# Felis catus ADA (Adenosine deaminase)

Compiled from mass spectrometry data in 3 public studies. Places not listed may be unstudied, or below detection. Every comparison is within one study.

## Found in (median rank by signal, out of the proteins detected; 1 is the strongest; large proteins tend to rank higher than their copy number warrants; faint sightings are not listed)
- oocytes [no. 44 of 3200 (1 study)]
- connective tissue [no. 150 of 1800 (1 study)]
- renal cortex [no. 1200 of 2600 (1 study)]
- renal medulla [no. 1400 of 2400 (1 study)]